## Protein content of the young adult mouse neural retina (3-month-old female C57BL/6J) [1-279 of 4475]

Whole neural retinas were dissected from young adult female C57BL/6J mice and lysed in RIPA buffer. The digested proteins were measured by label-free data-independent acquisition mass spectrometry. These animals were the young reference group in a study of how the retina changes at advanced age.

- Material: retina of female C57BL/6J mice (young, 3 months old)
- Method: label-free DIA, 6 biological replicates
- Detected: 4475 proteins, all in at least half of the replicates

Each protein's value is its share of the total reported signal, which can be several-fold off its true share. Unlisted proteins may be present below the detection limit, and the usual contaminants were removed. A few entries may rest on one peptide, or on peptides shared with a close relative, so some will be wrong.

Rank	Gene name	Protein id	Name	Amount (ppm)
1	Eno1	P17182	Alpha-enolase	21000
2	Rho	P15409	Rhodopsin	21000
3	H2ac1	Q8CGP4	Histone H2A	18000
4	Tuba1c	P68373	Tubulin alpha-1C chain	16000
5	Sag	P20443	S-arrestin	14000
6	Gnao1	P18872	Guanine nucleotide-binding protein G(o) subunit alpha	11000
7	Gnat1	P20612	Guanine nucleotide-binding protein G(t) subunit alpha-1	11000
8	Pkm	P52480	Pyruvate kinase PKM	11000
9	H2bc14	P10854	Histone H2B type 1-M	11000
10	Ckb	Q04447	Creatine kinase B-type	10000
11	H4c1	P62806	Histone H4	9600
12	Pgam1	Q9DBJ1	Phosphoglycerate mutase 1	9600
13	Tubb6	Q922F4	Tubulin beta-6 chain	8700
14	Slc25a4	P48962	ADP/ATP translocase 1	8500
15	Gnb1	P62874	Guanine nucleotide-binding protein G(I)/G(S)/G(T) subunit beta-1	8400
16	Tubb4a	Q9D6F9	Tubulin beta-4A chain	8100
17	Ldha	P06151	L-lactate dehydrogenase A chain	8000
18	Tpi1	P17751	Triosephosphate isomerase	8000
19	Actb/Actg1	P60710	Actin, cytoplasmic 1	6900
20	Tubb3	Q9ERD7	Tubulin beta-3 chain	6500
21	Atp5f1a	Q03265	ATP synthase F(1) complex subunit alpha, mitochondrial	6400
22	Hbb-bs	A8DUK4	Beta-globin	6300
23	Pgk1	P09411	Phosphoglycerate kinase 1	6000
24	Atp5f1b	P56480	ATP synthase F(1) complex catalytic subunit beta, mitochondrial	5600
25	Gnb3	Q61011	Guanine nucleotide-binding protein G(I)/G(S)/G(T) subunit beta-3	5600
26	Aldoa	P05064	Fructose-bisphosphate aldolase A	5500
27	Tubb5	P99024	Tubulin beta-5 chain	5500
28	Atp1a2	Q6PIE5	Sodium/potassium-transporting ATPase subunit alpha-2	5400
29	Glul	P15105	Glutamine synthetase	5300
30	Ca2	P00920	Carbonic anhydrase 2	4900
31	Hsp90aa1	P07901	Heat shock protein HSP 90-alpha	4700
32	Mdh1	P14152	Malate dehydrogenase, cytoplasmic	4500
33	Calm1/Calm2/Calm3	P0DP26	Calmodulin-1	4400
34	Hspa8	P63017	Heat shock cognate 71 kDa protein	4200
35	Tuba4a	P68368	Tubulin alpha-4A chain	4100
36	H3-5/H3c1/H3c2/…	P02301	Histone H3.3C	4000
37	Ywhaz	P63101	14-3-3 protein zeta/delta	4000
38	Ywhae	P62259	14-3-3 protein epsilon	4000
39	Hba-a1	Q91VB8	Alpha globin 1	3800
40	Pdc	Q9QW08	Phosducin	3700
41	Gpi	P06745	Glucose-6-phosphate isomerase	3700
42	Slc25a5	P51881	ADP/ATP translocase 2	3700
43	Ppia	P17742	Peptidyl-prolyl cis-trans isomerase A	3600
44	H1-4	P43274	Histone H1.4	3500
45	Tubb4b	P68372	Tubulin beta-4B chain	3400
46	Mdh2	P08249	Malate dehydrogenase, mitochondrial	3300
47	Atp1a3	Q6PIC6	Sodium/potassium-transporting ATPase subunit alpha-3	3200
48	Tma7	Q8K003	Translation machinery-associated protein 7	3100
49	Rom1	P32958	Rod outer segment membrane protein 1	3100
50	Rbp3	A0A0R4J0H3	Retinol binding protein 3, interstitial	3100
51	Eno2	P17183	Gamma-enolase	2900
52	Eef1a1	P10126	Elongation factor 1-alpha 1	2900
53	Rlbp1	Q9Z275	Retinaldehyde-binding protein 1	2800
54	Hspa5	P20029	Endoplasmic reticulum chaperone BiP	2800
55	Tubb2a	Q7TMM9	Tubulin beta-2A chain	2800
56	Vdac1	Q60932	Non-selective voltage-gated ion channel VDAC1	2700
57	Hnrnpa2b1	O88569	Heterogeneous nuclear ribonucleoproteins A2/B1	2700
58	Pebp1	P70296	Phosphatidylethanolamine-binding protein 1	2700
59	Got2	P05202	Aspartate aminotransferase, mitochondrial	2700
60	Sncb	Q91ZZ3	Beta-synuclein	2600
61	Crmp1	Q6P1J1	Collapsin response mediator protein 1	2600
62	Dpysl3	E9PWE8	Dihydropyrimidinase-like 3	2600
63	Rcvrn	P34057	Recoverin	2600
64	Got1	P05201	Aspartate aminotransferase, cytoplasmic	2600
65	Rab15	Q8K386	Ras-related protein Rab-15	2500
66	Gstp1	P19157	Glutathione S-transferase P 1	2400
67	Epb41l2	O70318	Band 4.1-like protein 2	2400
68	Prdx2	Q61171	Peroxiredoxin-2	2300
69	Dpysl2	O08553	Dihydropyrimidinase-related protein 2	2300
70	Atp1b1	P14094	Sodium/potassium-transporting ATPase subunit beta-1	2300
71	Hnrnpk	B2M1R6	Heterogeneous nuclear ribonucleoprotein K	2200
72	Hmgb1	P63158	High mobility group protein B1	2200
73	H1-2	P15864	Histone H1.2	2200
74	Calb2	Q08331	Calretinin	2100
75	Tkt	P40142	Transketolase	2000
76	Alb	P07724	Albumin	2000
77	Prdx6	Q6GT24	Peroxiredoxin-6	2000
78	Hnrnpd	Q60668	Heterogeneous nuclear ribonucleoprotein D0	2000
79	Prph2	P15499	Peripherin-2	1900
80	Slc25a3	Q8VEM8	Solute carrier family 25 member 3	1900
81	Hnrnpu	Q8VEK3	Heterogeneous nuclear ribonucleoprotein U	1900
82	Actc1	P68033	Actin, alpha cardiac muscle 1	1900
83	Syt1	P46096	Synaptotagmin-1	1800
84	Cs	Q9CZU6	Citrate synthase, mitochondrial	1800
85	Mif	P34884	Macrophage migration inhibitory factor	1800
86	Syp	Q62277	Synaptophysin	1800
87	Stxbp1	O08599	Syntaxin-binding protein 1	1700
88	Ldhb	P16125	L-lactate dehydrogenase B chain	1700
89	Vim	P20152	Vimentin	1700
90	Rab3a	P63011	Ras-related protein Rab-3A	1700
91	Snca	O55042	Alpha-synuclein	1700
92	Sod2	P09671	Superoxide dismutase [Mn], mitochondrial	1600
93	Vamp2	P63044	Vesicle-associated membrane protein 2	1600
94	Aco2	Q99KI0	Aconitate hydratase, mitochondrial	1600
95	Arrb1	Q8BWG8	Beta-arrestin-1	1600
96	Cryaa	P24622	Alpha-crystallin A chain	1600
97	Atp5f1d	Q9D3D9	ATP synthase F(1) complex subunit delta, mitochondrial	1600
98	Atp5pb	Q9CQQ7	ATP synthase peripheral stalk subunit b, mitochondrial	1600
99	Cltc	Q68FD5	Clathrin heavy chain 1	1600
100	Arf2	Q8BSL7	ADP-ribosylation factor 2	1600
101	Ywhag	P61982	14-3-3 protein gamma	1500
102	Canx	P35564	Calnexin	1500
103	Ncam1	A0A0A6YY91	Neural cell adhesion molecule 1	1500
104	Pde6a	Q8K0A8	Phosphodiesterase	1500
105	Rs1	Q9Z1L4	Retinoschisin	1500
106	Crybb2	P62696	Beta-crystallin B2	1500
107	Atp5mg	Q9CPQ8	ATP synthase F(0) complex subunit g, mitochondrial	1500
108	Gngt1	Q61012	Guanine nucleotide-binding protein G(T) subunit gamma-T1	1500
109	Ywhaq	P68254	14-3-3 protein theta	1500
110	Cfl1	P18760	Cofilin-1	1500
111	Rab10	P61027	Ras-related protein Rab-10	1500
112	Mtco2	P00405	Cytochrome c oxidase subunit 2	1400
113	Prdx1	P35700	Peroxiredoxin-1	1400
114	Atp6v1b2	P62814	V-type proton ATPase subunit B, brain isoform	1400
115	Ran	P62827	GTP-binding nuclear protein Ran	1400
116	Vdac2	Q60930	Non-selective voltage-gated ion channel VDAC2	1400
117	Atp5po	Q9DB20	ATP synthase peripheral stalk subunit OSCP, mitochondrial	1400
118	Anp32e	P97822	Acidic leucine-rich nuclear phosphoprotein 32 family member E	1400
119	Ptms	Q9D0J8	Parathymosin	1300
120	Slc1a3	P56564	Excitatory amino acid transporter 1	1300
121	Atp5mf	P56135	ATP synthase F(0) complex subunit f, mitochondrial	1300
122	Park7	Q99LX0	Parkinson disease protein 7 homolog	1300
123	Hnrnph1	O35737	Heterogeneous nuclear ribonucleoprotein H	1300
124	Nsf	P46460	Vesicle-fusing ATPase	1300
125	Anp32a	O35381	Acidic leucine-rich nuclear phosphoprotein 32 family member A	1200
126	Arf5	P84084	ADP-ribosylation factor 5	1200
127	Ddx5	Q61656	Probable ATP-dependent RNA helicase DDX5	1200
128	Fam169a	Q5XG69	Soluble lamin-associated protein of 75 kDa	1200
129	Srsf3	P84104	Serine/arginine-rich splicing factor 3	1200
130	Aldoc	P05063	Fructose-bisphosphate aldolase C	1200
131	Slc2a1	P17809	Solute carrier family 2, facilitated glucose transporter member 1	1200
132	Atp6v1a	P50516	V-type proton ATPase catalytic subunit A	1200
133	Ywhah	P68510	14-3-3 protein eta	1200
134	Uba1	Q02053	Ubiquitin-like modifier-activating enzyme 1	1200
135	Pfkp	Q9WUA3	ATP-dependent 6-phosphofructokinase, platelet type	1200
136	Hmgb2	P30681	High mobility group protein B2	1200
137	Taldo1	Q93092	Transaldolase	1200
138	Atp5pd	Q9DCX2	ATP synthase peripheral stalk subunit d, mitochondrial	1200
139	Basp1	Q91XV3	Brain acid soluble protein 1	1200
140	Hnrnpa1	P49312	Heterogeneous nuclear ribonucleoprotein A1	1200
141	Hint1	P70349	Adenosine 5'-monophosphoramidase HINT1	1100
142	Hsp90ab1	P11499	Heat shock protein HSP 90-beta	1100
143	Pde6g	P09174	Retinal rod rhodopsin-sensitive cGMP 3',5'-cyclic phosphodiesterase subunit gamma	1100
144	Cox4i1	P19783	Cytochrome c oxidase subunit 4 isoform 1, mitochondrial	1100
145	Uqcrc2	Q9DB77	Cytochrome b-c1 complex subunit 2, mitochondrial	1100
146	Atp1a1	Q8VDN2	Sodium/potassium-transporting ATPase subunit alpha-1	1100
147	Ncl	P09405	Nucleolin	1100
148	Atp5me	Q06185	ATP synthase F(0) complex subunit e, mitochondrial	1100
149	Glo1	Q9CPU0	Lactoylglutathione lyase	1100
150	Hnrnpab	Q99020	Heterogeneous nuclear ribonucleoprotein A/B	1100
151	Snap25	P60879	Synaptosomal-associated protein 25	1100
152	Sumo2	P61957	Small ubiquitin-related modifier 2	1100
153	Ndufa4	Q62425	Cytochrome c oxidase subunit NDUFA4	1000
154	Cox5a	P12787	Cytochrome c oxidase subunit 5A, mitochondrial	1000
155	Hmgn2	P09602	Non-histone chromosomal protein HMG-17	1000
156	Atp5f1c	Q91VR2	ATP synthase F(1) complex subunit gamma, mitochondrial	1000
157	Fus	P56959	RNA-binding protein FUS	1000
158	Rtn4	Q99P72	Reticulon-4	1000
159	Rplp1	P47955	Large ribosomal subunit protein P1	1000
160	Ppa1	Q9D819	Inorganic pyrophosphatase	1000
161	Stx1b	P61264	Syntaxin-1B	1000
162	Rab1a	P62821	Ras-related protein Rab-1A	990
163	Sfpq	Q8VIJ6	Splicing factor, proline- and glutamine-rich	980
164	Slc6a1	P31648	Sodium- and chloride-dependent GABA transporter 1	980
165	Dnm1	A0A0J9YUN4	dynamin GTPase	970
166	Pfn2	Q9JJV2	Profilin-2	970
167	Hnrnpa3	Q8BG05	Heterogeneous nuclear ribonucleoprotein A3	970
168	Pura	P42669	Transcriptional activator protein Pur-alpha	960
169	Gdi1	P50396	Rab GDP dissociation inhibitor alpha	960
170	Hspa1b	P17879	Heat shock 70 kDa protein 1B	950
171	H2ac20/Hist2h2aa1	Q64523	Histone H2A type 2-C	950
172	Cplx4	Q80WM3	Complexin-4	930
173	Cycs	P62897	Cytochrome c, somatic	910
174	Bsg	P18572	Basigin	910
175	Rtn3	Q9ES97	Reticulon-3	900
176	Gstm1	P10649	Glutathione S-transferase Mu 1	890
177	Atp1b3	P97370	Sodium/potassium-transporting ATPase subunit beta-3	890
178	Matr3	Q8K310	Matrin-3	890
179	Sh3gl2	Q62420	Endophilin-A1	890
180	Arf3/Arf1	P61205	ADP-ribosylation factor 3	880
181	Ckmt1	P30275	Creatine kinase U-type, mitochondrial	880
182	Prdx5	P99029	Peroxiredoxin-5, mitochondrial	850
183	Vcp	Q01853	Transitional endoplasmic reticulum ATPase	850
184	Hnrnpf	Q9Z2X1	Heterogeneous nuclear ribonucleoprotein F	840
185	Idh3a	Q9D6R2	Isocitrate dehydrogenase [NAD] subunit alpha, mitochondrial	840
186	Hnrnpa0	Q9CX86	Heterogeneous nuclear ribonucleoprotein A0	840
187	Obp1b	A2AEP0	Odorant-binding protein 1b	830
188	Rab3c	P62823	Ras-related protein Rab-3C	830
189	Pfkl	P12382	ATP-dependent 6-phosphofructokinase, liver type	830
190	Snap91	Q61548	Clathrin coat assembly protein AP180	820
191	Hspd1	P63038	60 kDa heat shock protein, mitochondrial	820
192	Gnai2	P08752	Guanine nucleotide-binding protein G(i) subunit alpha-2	810
193	Calr	P14211	Calreticulin	810
194	Arl3	Q9WUL7	ADP-ribosylation factor-like protein 3	810
195	Ywhab	Q9CQV8	14-3-3 protein beta/alpha	810
196	Gpm6a	P35802	Neuronal membrane glycoprotein M6-a	790
197	Nme1	P15532	Nucleoside diphosphate kinase A	780
198	Syngr1	O55100	Synaptogyrin-1	780
199	Stx3	Q64704	Syntaxin-3	770
200	Sod1	P08228	Superoxide dismutase [Cu-Zn]	760
201	Arhgdia	Q99PT1	Rho GDP-dissociation inhibitor 1	760
202	Rdh12	Q8BYK4	Retinol dehydrogenase 12	750
203	Ahcy	P50247	Adenosylhomocysteinase	750
204	Dbi	P31786	Acyl-CoA-binding protein	750
205	Pacsin1	Q61644	Protein kinase C and casein kinase substrate in neurons protein 1	750
206	Crym	O54983	Ketimine reductase mu-crystallin	730
207	Rplp2	P99027	Large ribosomal subunit protein P2	730
208	Set	Q9EQU5	Protein SET	720
209	Anxa5	P48036	Annexin A5	720
210	Hsp90b1	P08113	Endoplasmin	720
211	Eif4a1	P60843	Eukaryotic initiation factor 4A-I	720
212	Hprt1	P00493	Hypoxanthine-guanine phosphoribosyltransferase	720
213	Pfn1	P62962	Profilin-1	720
214	Pygm	Q9WUB3	Glycogen phosphorylase, muscle form	710
215	Grk1	Q9WVL4	Rhodopsin kinase GRK1	700
216	Mtatp8	P03930	ATP synthase F(0) complex subunit 8	700
217	Atp6v1e1	P50518	V-type proton ATPase subunit E 1	700
218	Slc25a12	Q8BH59	Electrogenic aspartate/glutamate antiporter SLC25A12, mitochondrial	700
219	Ppp2r1a	Q76MZ3	Serine/threonine-protein phosphatase 2A 65 kDa regulatory subunit A alpha isoform	700
220	Cryba1	Q9QXC6	Beta-A3/A1 crystallin protein	690
221	Ddah2	Q99LD8	Putative hydrolase DDAH2	690
222	Atp6v0d1	P51863	V-type proton ATPase subunit d 1	690
223	Dlat	Q8BMF4	Dihydrolipoyllysine-residue acetyltransferase component of pyruvate dehydrogenase complex, mitochondrial	690
224	Lmnb1	P14733	Lamin-B1	690
225	Acadm	P45952	Medium-chain specific acyl-CoA dehydrogenase, mitochondrial	690
226	Cadm2	Q8BLQ9	Cell adhesion molecule 2	690
227	Hp1bp3	Q3TEA8	Heterochromatin protein 1-binding protein 3	680
228	Psip1	Q99JF8	PC4 and SFRS1-interacting protein	680
229	Aldh1a1	P24549	Aldehyde dehydrogenase 1A1	670
230	Dstn	Q9R0P5	Destrin	670
231	Hspe1	Q64433	10 kDa heat shock protein, mitochondrial	660
232	Cryab	P23927	Alpha-crystallin B chain	660
233	Atp2b1	G5E829	Plasma membrane calcium-transporting ATPase 1	660
234	Pafah1b2	Q61206	Platelet-activating factor acetylhydrolase IB subunit alpha2	660
235	Rpsa	P14206	Small ribosomal subunit protein uS2	640
236	Slc25a11	Q9CR62	Mitochondrial 2-oxoglutarate/malate carrier protein	640
237	Nono	Q99K48	Non-POU domain-containing octamer-binding protein	640
238	Ube2n	P61089	Ubiquitin-conjugating enzyme E2 N	630
239	Hdgf	P51859	Hepatoma-derived growth factor	630
240	Fkbp1a	P26883	Peptidyl-prolyl cis-trans isomerase FKBP1A	630
241	Pcbp1	P60335	Poly(rC)-binding protein 1	630
242	H2az1/H2az2	P0C0S6	Histone H2A.Z	630
243	Ddx39b	Q9Z1N5	Spliceosome RNA helicase Ddx39b	630
244	Srsf4	Q8VE97	Serine/arginine-rich splicing factor 4	620
245	Npm1	Q61937	Nucleophosmin	610
246	Dnm3	Q8BZ98	Dynamin-3	610
247	Sptan1	A3KGU9	Spectrin alpha, non-erythrocytic 1	600
248	Srsf2	Q62093	Serine/arginine-rich splicing factor 2	600
249	Uqcr10	Q8R1I1	Cytochrome b-c1 complex subunit 9	600
250	Slc12a5	Q91V14	Solute carrier family 12 member 5	600
251	Hk1	P17710	Hexokinase-1	600
252	Ddah1	Q9CWS0	N(G),N(G)-dimethylarginine dimethylaminohydrolase 1	600
253	Ak1	Q9R0Y5	Adenylate kinase isoenzyme 1	590
254	Rbmx	Q9WV02	RNA-binding motif protein, X chromosome	590
255	Cct5	P80316	T-complex protein 1 subunit epsilon	590
256	Cisd1	Q91WS0	CDGSH iron-sulfur domain-containing protein 1	580
257	Map1b	P14873	Microtubule-associated protein 1B	580
258	Atp5mk	Q78IK2	ATP synthase F(0) complex subunit k, mitochondrial	580
259	Pdia3	P27773	Protein disulfide-isomerase A3	580
260	Obp1a	Q9D3H2	Odorant-binding protein 1a	580
261	Atp5f1e	P56382	ATP synthase F(1) complex subunit epsilon, mitochondrial	580
262	Hspa4	Q3U2G2	Heat shock 70 kDa protein 4	570
263	Cyc1	Q9D0M3	Cytochrome c1, heme protein, mitochondrial	570
264	Atp2b2	Q9R0K7	Plasma membrane calcium-transporting ATPase 2	570
265	Gpm6b	P35803	Neuronal membrane glycoprotein M6-b	570
266	Vdac3	Q60931	Non-selective voltage-gated ion channel VDAC3	560
267	Abat	P61922	4-aminobutyrate aminotransferase, mitochondrial	560
268	Tardbp	Q921F2	TAR DNA-binding protein 43	560
269	Ndrg2	Q9QYG0	Protein NDRG2	560
270	Sv2a	Q9JIS5	Synaptic vesicle glycoprotein 2A	550
271	Camk2d	A0A0G2JGS4	Calcium/calmodulin-dependent protein kinase type II subunit delta	550
272	Pcbp2	Q61990	Poly(rC)-binding protein 2	550
273	Hmgn1	P18608	Non-histone chromosomal protein HMG-14	550
274	Atp6v1g1	Q9CR51	V-type proton ATPase subunit G 1	540
275	Purb	O35295	Transcriptional regulator protein Pur-beta	540
276	Uqcrc1	Q9CZ13	Cytochrome b-c1 complex subunit 1, mitochondrial	540
277	Cox6c	Q9CPQ1	Cytochrome c oxidase subunit 6C	540
278	Opn1sw	P51491	Short-wave-sensitive opsin 1	540
279	Impdh1	P50096	Inosine-5'-monophosphate dehydrogenase 1	540

Rod phototransduction proteins rank among the most abundant entries, including rhodopsin, S-arrestin, rod transducin alpha (Gnat1) and phosducin, alongside glycolytic enzymes such as enolase, pyruvate kinase and lactate dehydrogenase A that reflect the retina's high glycolytic rate. Glutamine synthetase and carbonic anhydrase 2 point to the Müller glia. Alpha- and beta-globin come from blood in the retinal vasculature, and histones are prominent because the whole tissue was lysed.